Homo sapiens AARS1 (Alanine--tRNA ligase, cytoplasmic) [P49588] (entries 1 to 252 of 1264)

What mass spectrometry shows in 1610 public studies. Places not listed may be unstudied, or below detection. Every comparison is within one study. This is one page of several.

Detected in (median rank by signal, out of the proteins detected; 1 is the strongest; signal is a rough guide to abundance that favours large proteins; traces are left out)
* giant cell tumor of bone cells | rank 45 of 7000 (1 study)
* KMS-34 cells | rank 45 of 4700 (1 study)
* Ewing sarcoma cells | rank 59 of 7300 (1 study)
* cervical squamous cell carcinoma cells | rank 55 of 6300 (1 study)
* fibroblasts (Homo sapiens with human cytomegalovirus) | rank 59 of 6600 (1 study)
* differentiated neural progenitor cells | rank 56 of 5900 (1 study)
* RC-K8 cells | rank 73 of 7800 (1 study)
* OCI-Ly1 cells | rank 74 of 7900 (1 study)
* HFFF2 cells (Homo sapiens with Human betaherpesvirus 5) | rank 70 of 6800 (1 study)
* SaOS-2 cells | rank 71 of 7000 (1 study)
* osteosarcoma cells | rank 74 of 7100 (1 study)
* mesangial cells | rank 75 of 6800 (1 study)
* urothelial cells | rank 82 of 7500 (1 study)
* urothelial cells (Homo sapiens with BK polyomavirus) | rank 83 of 7500 (1 study)
* Huh7 cells (Homo sapiens with SARS coronavirus) | rank 77 of 6500 (1 study)
* HFFF-TERT fibroblasts | rank 81 of 6900 (2 studies, 65 to 97)
* GSC456 glioblastoma stem cells | rank 84 of 7000 (1 study)
* HFFF-TERT fibroblasts (Homo sapiens with Vaccinia virus) | rank 85 of 6900 (2 studies, 76 to 94)
* retinal pigment epithelium | rank 87 of 7100 (1 study)
* UPMD2 cells | rank 60 of 3200 (1 study)
* HaCaT cells (Homo sapiens with Human alphaherpesvirus 1) | rank 82 of 5800 (1 study)
* lymphoblastoid cells | rank 67 of 3600 (2 studies, 54 to 80)
* A549 cells (Homo sapiens with Simian adenovirus Y25 with Severe acute respiratory syndrome coronavirus 2) | rank 90 of 6400 (1 study)
* naive pluripotent stem cells | rank 74 of 4300 (1 study)
* LS180 cells | rank 120 of 11000 (1 study)
* HFFF2 cells | rank 97 of 6700 (1 study)
* THP-1 macrophages (Homo sapiens with Vaccinia virus) | rank 100 of 7200 (1 study)
* NCI-H1568 cells | rank 100 of 7200 (1 study)
* T2 cells | rank 86 of 4700 (1 study)
* KBM-7 cells | rank 110 of 7500 (1 study)
* iPSC-derived neural stem cells (Homo sapiens with Zika virus) | rank 50 of 1500 (1 study)
* SCaBER cells | rank 98 of 5400 (1 study)
* MCF7 and T47D cells | rank 120 of 7400 (1 study)
* MEL202 R625G-DEG cells | rank 120 of 7900 (1 study)
* mammary epithelial and breast cancer cell lines | rank 88 of 4300 (1 study)
* 92-1 cells | rank 73 of 2900 (1 study)
* renal proximal tubular epithelial cells (Homo sapiens with BK polyomavirus) | rank 120 of 7500 (1 study)
* metastatic pancreatic ductal adenocarcinoma tumor | rank 120 of 7000 (1 study)
* A549-hACE2 cells | rank 110 of 6700 (1 study)
* JJN-3 cells | rank 130 of 8400 (1 study)
* HEL92.1.7 cells | rank 110 of 5800 (1 study)
* A673 cells | rank 110 of 5900 (2 studies, 71 to 140)
* osteoblasts | rank 120 of 7100 (1 study)
* Patu-T cells | rank 75 of 2800 (1 study)
* A549-hACE2 cells (Homo sapiens with Severe acute respiratory syndrome coronavirus 2) | rank 120 of 6700 (1 study)
* cancer cell lines | rank 120 of 6900 (2 studies, 73 to 170)
* iPSC-derived neural stem cells | rank 56 of 1500 (1 study)
* renal proximal tubular epithelial cells | rank 130 of 7500 (1 study)
* SET-2 cells | rank 110 of 5900 (1 study)
* iPSC-derived neural stem cells (Homo sapiens with Dengue virus) | rank 58 of 1500 (1 study)
* MOLT-4 cells | rank 120 of 5600 (2 studies, 77 to 150)
* HLE-B3 cells | rank 100 of 4600 (1 study)
* LNCaP AI cells | rank 130 of 6700 (1 study)
* U1 cells (Homo sapiens with Human immunodeficiency virus 1) | rank 130 of 6400 (1 study)
* JeKo-1 cells | rank 120 of 5500 (1 study)
* kidney tubular epithelial cells | rank 150 of 9200 (1 study)
* Ewing sarcoma xenograft tumors (Homo sapiens with Mus musculus) | rank 120 of 5600 (1 study)
* HFFF-TERT fibroblasts (Homo sapiens with Human betaherpesvirus 5) | rank 140 of 7000 (2 studies, 71 to 200)
* H4 cells | rank 120 of 5100 (1 study)
* GP2d cells | rank 130 of 6200 (1 study)
* fibroblasts (Homo sapiens with Murine respirovirus) | rank 140 of 7300 (1 study)
* Panc 10.05 cells | rank 120 of 5500 (1 study)
* 1BR3-hTERT cells | rank 150 of 7400 (1 study)
* iPSC-derived neuronal cells | rank 150 of 7600 (1 study)
* embryoid bodies | rank 150 of 7200 (1 study)
* SUIT-2.028 cells | rank 73 of 1700 (1 study)
* HCCLM3 cells | rank 140 of 5800 (1 study)
* SeAx cells | rank 110 of 3500 (1 study)
* SNU-C5 cells (Homo sapiens with Escherichia coli) | rank 180 of 9100 (1 study)
* CHP-212 cells | rank 81 of 1900 (1 study)
* OPM-2 cells | rank 170 of 8100 (1 study)
* MDA-MB-468 cells | rank 140 of 5600 (5 studies, 85 to 270)
* Huh7 cells (Homo sapiens with Severe acute respiratory syndrome coronavirus 2) | rank 140 of 5900 (2 studies, 130 to 160)
* cultured cancer cells | rank 170 of 8300 (1 study)
* SW1990 cells | rank 160 of 7000 (1 study)
* luminal progenitor cells | rank 150 of 5800 (1 study)
* RS4;11 cells | rank 150 of 5800 (1 study)
* SNU-C5 cells | rank 170 of 8000 (1 study)
* iPSC-derived neural cells | rank 180 of 8300 (1 study)
* SW480 and SW620 cells | rank 120 of 3700 (1 study)
* KG-1 cells | rank 150 of 6000 (1 study)
* NCI-H660 cells | rank 190 of 9500 (1 study)
* TEX cells | rank 160 of 6800 (1 study)
* CHME3 cells | rank 120 of 3800 (1 study)
* low-grade serous ovarian carcinoma cell lines | rank 150 of 5500 (1 study)
* MD55A3 cells | rank 180 of 7700 (1 study)
* HFFF-TERT fibroblasts (Homo sapiens with human cytomegalovirus) | rank 160 of 5800 (1 study)
* ML-2 cells | rank 160 of 5800 (1 study)
* ovarian clear cell carcinoma cells | rank 160 of 6100 (1 study)
* SCC13 cells | rank 140 of 4400 (1 study)
* AC16 cells (Homo sapiens with Severe acute respiratory syndrome coronavirus 2) | rank 140 of 4400 (1 study)
* H4 neuroglioma cells | rank 120 of 3500 (1 study)
* 1321N1 cells | rank 220 of 11000 (1 study)
* MRC-5 cells (Homo sapiens with Simian adenovirus Y25 with Severe acute respiratory syndrome coronavirus 2) | rank 170 of 5900 (1 study)
* intestinal epithelial cell monolayers | rank 160 of 5500 (1 study)
* Tig120 fibroblasts | rank 130 of 3500 (1 study)
* A549 cells (Homo sapiens with Human adenovirus C serotype 5) | rank 170 of 5600 (1 study)
* endothelial cells | rank 150 of 4300 (1 study)
* mesenchymal stem cells | rank 180 of 6300 (3 studies, 180 to 530)
* RERF-LC-KJ cells | rank 130 of 3300 (1 study)
* UPMM3 cells | rank 130 of 3200 (1 study)
* H1792 cells | rank 130 of 2900 (1 study)
* LNCaP cells | rank 170 of 5000 (8 studies, middle half 75 to 210)
* cortical organoids | rank 170 of 4800 (5 studies, 80 to 300)
* MKL-1 cells (Homo sapiens with Merkel cell polyomavirus) | rank 150 of 3900 (1 study)
* PL-21 cells | rank 180 of 5700 (1 study)
* stem cell-derived cerebral organoids | rank 180 of 5600 (1 study)
* Huh7 cells (Homo sapiens with MERS coronavirus) | rank 200 of 6900 (1 study)
* iPSC-derived myoblasts | rank 180 of 5700 (1 study)
* UPMM2 cells | rank 130 of 3000 (1 study)
* WM239A cells | rank 210 of 7200 (1 study)
* SIG-M5 cells | rank 190 of 5800 (1 study)
* AMO-1 cells | rank 150 of 3900 (2 studies, 77 to 230)
* prostate tumor orthograft (Homo sapiens with Mus musculus) | rank 130 of 3000 (1 study)
* HUVEC-CS cells | rank 190 of 5900 (1 study)
* HepAD38 cells | rank 160 of 4400 (1 study)
* RMG-1 cells | rank 130 of 2500 (1 study)
* iPS cells | rank 140 of 3400 (5 studies, 110 to 670)
* SiHa cells (Homo sapiens with Human papillomavirus type 16) | rank 160 of 3900 (1 study)
* urothelial tumoroids | rank 160 of 3800 (1 study)
* KG-1a cells | rank 190 of 6000 (1 study)
* LNCaP-abl cells | rank 110 of 1900 (1 study)
* OECM-1 cells | rank 210 of 6700 (1 study)
* pancreatic neuroendocrine neoplasm | rank 220 of 7000 (1 study)
* bladder cancer cell lines | rank 180 of 4900 (1 study)
* PSN1 cells | rank 250 of 8900 (1 study)
* MCF7 cells | rank 170 of 4200 (36 studies, middle half 94 to 420)
* H441 cells | rank 230 of 7600 (3 studies, 86 to 290)
* placenta barrier model | rank 220 of 7000 (1 study)
* tumor | rank 210 of 6200 (1 study)
* LP-1 cells | rank 240 of 8100 (1 study)
* OSU-CLL cells | rank 77 of 840 (1 study)
* prostate tumor xenograft | rank 100 of 1500 (1 study)
* pluripotent stem cells | rank 200 of 5600 (1 study)
* NCI-H929 cells | rank 250 of 8500 (1 study)
* meibomian gland carcinoma cells | rank 170 of 3800 (1 study)
* SW620 cells | rank 190 of 5000 (6 studies, 62 to 310)
* ChiPS4 cells | rank 170 of 3900 (1 study)
* A549 cells (Homo sapiens with Influenza B virus) | rank 200 of 5300 (1 study)
* KM12SM cells | rank 230 of 6700 (1 study)
* A549 cells (Homo sapiens with Severe acute respiratory syndrome coronavirus 2) | rank 180 of 4100 (4 studies, 94 to 400)
* 2102Ep cells | rank 160 of 3200 (1 study)
* induced pluripotent stem cells | rank 240 of 7000 (20 studies, middle half 190 to 400)
* A549-ACE2 cells (Homo sapiens with Severe acute respiratory syndrome coronavirus 2) | rank 220 of 5700 (3 studies, 100 to 620)
* A549-ACE2 cells | rank 220 of 5700 (3 studies, 110 to 590)
* iPSC-derived retinal pigment epithelium | rank 250 of 7600 (1 study)
* BT-474 cells | rank 220 of 5800 (4 studies, 89 to 630)
* stem cell-derived cardiomyocyte aggregates | rank 180 of 4000 (1 study)
* EOL-1 cells | rank 220 of 5900 (1 study)
* OCI-AML3 cells | rank 190 of 4300 (3 studies, 110 to 370)
* Hep3B2.1-7 cells | rank 240 of 6600 (1 study)
* BT40 cells | rank 200 of 4600 (1 study)
* NB4 cells | rank 210 of 4900 (2 studies, 190 to 220)
* perirhinal cortex | rank 210 of 4900 (1 study)
* iPSC-derived astrocytes (Homo sapiens with JC polyomavirus) | rank 260 of 7600 (1 study)
* premotor cortex | rank 180 of 3700 (1 study)
* MIA PaCa-2 cells | rank 210 of 5100 (13 studies, middle half 150 to 470)
* low-grade serous ovarian cancer cells | rank 170 of 3400 (1 study)
* C1R cells | rank 140 of 2200 (1 study)
* Caco-2 cells (Homo sapiens with Severe acute respiratory syndrome coronavirus 2) | rank 210 of 5100 (4 studies, 110 to 300)
* BxPC-3 cells | rank 170 of 3300 (3 studies, 170 to 460)
* TT cells | rank 270 of 8100 (1 study)
* bone marrow stromal cells | rank 160 of 2800 (2 studies, 120 to 200)
* BT-549 cells | rank 230 of 5900 (4 studies, 120 to 690)
* WaGa cells (Homo sapiens with Merkel cell polyomavirus) | rank 200 of 4200 (1 study)
* Calu-3 cells (Homo sapiens with Severe acute respiratory syndrome coronavirus 2) | rank 260 of 7400 (4 studies, 100 to 730)
* Hs 578T cells | rank 230 of 5600 (2 studies, 170 to 290)
* A-498 cells | rank 230 of 5300 (2 studies, 100 to 350)
* Capan-2 cells | rank 150 of 2400 (3 studies, 140 to 360)
* midbrain organoids | rank 210 of 4400 (2 studies, 140 to 270)
* 293T cells (Homo sapiens with Severe acute respiratory syndrome coronavirus 2) | rank 270 of 7600 (1 study)
* LM2 cells | rank 270 of 7400 (1 study)
* A549 cells | rank 250 of 6200 (33 studies, middle half 130 to 350)
* COR-L24 cells | rank 290 of 8500 (1 study)
* choroid plexus organoids | rank 250 of 6300 (1 study)
* SKM-1 cells | rank 250 of 6000 (1 study)
* AsPC-1 cells | rank 200 of 4000 (3 studies, 170 to 340)
* coronary artery smooth muscle cells | rank 190 of 3600 (2 studies, 190 to 200)
* C-28/I2 cells | rank 200 of 3800 (1 study)
* imBMEP-A cells | rank 200 of 3500 (1 study)
* BT-20 cells | rank 260 of 6000 (2 studies, 78 to 440)
* SQ20B cells | rank 190 of 3200 (1 study)
* RPMI-8226 cells | rank 230 of 4900 (3 studies, 39 to 320)
* entorhinal cortex | rank 230 of 4800 (1 study)
* UM-UC-3 cells | rank 220 of 4100 (2 studies, 98 to 330)
* A375 cells | rank 250 of 5600 (16 studies, middle half 190 to 380)
* OCI-AML5 cells | rank 260 of 5900 (1 study)
* 293T cells | rank 250 of 5400 (2 studies, 230 to 270)
* synovial membrane | rank 280 of 7000 (1 study)
* SUM159PT cells | rank 250 of 5600 (5 studies, 160 to 540)
* ACH-3P cells | rank 170 of 2600 (1 study)
* B-ALL cells | rank 150 of 1800 (1 study)
* bone marrow reticulocytes | rank 140 of 1700 (1 study)
* DKFZ-BT40 cells | rank 260 of 5600 (1 study)
* LS1034 cells | rank 310 of 7900 (1 study)
* T47D cells | rank 230 of 4300 (8 studies, middle half 130 to 360)
* ERα-CALUX cells | rank 240 of 4700 (1 study)
* Merkel cell carcinoma xenograft tumor (Homo sapiens with Mus musculus) | rank 360 of 11000 (1 study)
* Caco-2 cells | rank 240 of 4500 (7 studies, 93 to 430)
* SW1710 cells | rank 180 of 2500 (1 study)
* NB1 cells | rank 320 of 8300 (2 studies, 46 to 600)
* ACHN cells | rank 210 of 3400 (1 study)
* Ishikawa cells | rank 260 of 5400 (2 studies, 74 to 450)
* cultured adipocytes | rank 280 of 6000 (1 study)
* K562 cells | rank 280 of 5800 (23 studies, middle half 190 to 380)
* N/TERT keratinocytes | rank 250 of 4700 (1 study)
* KM12L4a cells | rank 270 of 5600 (1 study)
* HMy2.C1R cells | rank 320 of 7700 (1 study)
* trophectoderm-like cells | rank 340 of 8600 (1 study)
* RKO cells | rank 260 of 5200 (9 studies, middle half 200 to 440)
* SD-1 cells | rank 280 of 5700 (1 study)
* NCH82 cells | rank 190 of 2600 (1 study)
* urothelial tumor cells | rank 220 of 3700 (1 study)
* MSTO-211H spheroids | rank 70 of 360 (1 study)
* LM3 cells | rank 270 of 5300 (1 study)
* PNT1A cells | rank 270 of 5300 (1 study)
* NCI-H2030 cells | rank 280 of 5600 (2 studies, 220 to 330)
* enteroids | rank 300 of 6300 (1 study)
* PeTa cells | rank 220 of 3700 (1 study)
* NCI-H1975 cells | rank 280 of 5500 (2 studies, 110 to 450)
* cerebral cortex | rank 280 of 5500 (5 studies, 170 to 880)
* HL-60 cells | rank 260 of 4600 (6 studies, 67 to 2100)
* UT-7 cells | rank 290 of 5900 (1 study)
* U-937 cells | rank 270 of 4900 (7 studies, 120 to 490)
* OCI-AML2 cells | rank 280 of 5200 (2 studies, 250 to 310)
* H9 embryonic stem cells | rank 260 of 4600 (1 study)
* UMRC-2 cells | rank 190 of 2400 (1 study)
* NCI-H1650 cells | rank 220 of 3300 (1 study)
* Hs68 cells | rank 130 of 1200 (1 study)
* BJ-5ta cells | rank 310 of 6400 (1 study)
* epithelial cells | rank 210 of 2900 (1 study)
* cultured breast cell line | rank 330 of 6900 (1 study)
* KARPAS-45 cells | rank 230 of 3400 (1 study)
* MCF7-TR cells | rank 140 of 1300 (1 study)
* embryonic stem cells | rank 330 of 7100 (6 studies, 73 to 780)
* lentoid bodies | rank 370 of 8700 (1 study)
* SNU-423 cells | rank 320 of 6600 (1 study)
* reticulocytes | rank 140 of 1200 (1 study)
* iPSC-derived neurons | rank 330 of 6800 (6 studies, 140 to 580)
* Calu-3 cells | rank 350 of 7400 (2 studies, 280 to 420)
* HPAC cells | rank 200 of 2400 (3 studies, 190 to 530)
* A2780 cells | rank 320 of 6100 (4 studies, 55 to 620)
* Huh7 cells | rank 340 of 6900 (13 studies, middle half 160 to 670)
* HCT116 cells | rank 290 of 5100 (34 studies, middle half 200 to 470)
* U2OS cells | rank 290 of 5000 (19 studies, middle half 160 to 480)
* A549 cells (Homo sapiens with Influenza A virus) | rank 340 of 7100 (4 studies, 160 to 510)
* THP-1 macrophages | rank 260 of 4000 (10 studies, middle half 220 to 550)
* prostate cancer organoids | rank 350 of 7100 (1 study)
* hippocampal graft (Homo sapiens with Mus musculus) | rank 360 of 7600 (1 study)
* T-ALL cells | rank 290 of 4800 (2 studies, 120 to 460)
* trophoblast stem cells | rank 300 of 5200 (2 studies, 130 to 470)
* pancreatic duct-like organoids | rank 270 of 4200 (1 study)